multidrug resistance-associated protein 4 (Abcc4) in Cavia porcellus

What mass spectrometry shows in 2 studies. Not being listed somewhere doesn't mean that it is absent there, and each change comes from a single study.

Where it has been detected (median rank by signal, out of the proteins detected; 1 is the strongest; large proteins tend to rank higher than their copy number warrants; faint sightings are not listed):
• choroid  #740 of 6700 (1 study)
• sclera  #3000 of 6100 (1 study)

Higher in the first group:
• aortic constriction plus isoproterenol heart failure vs sham control [left ventricle free wall of guinea pig hearts]: 1.4-fold (n=4)

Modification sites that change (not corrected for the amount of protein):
• S640 phosphorylation (XP_003477662.1): aortic constriction plus isoproterenol heart failure vs sham control [left ventricle free wall of guinea pig hearts]: 1.6-fold higher (n=4)
• T645 phosphorylation (XP_003477662.1): aortic constriction plus isoproterenol heart failure vs sham control [left ventricle free wall of guinea pig hearts]: 1.3-fold lower (n=4)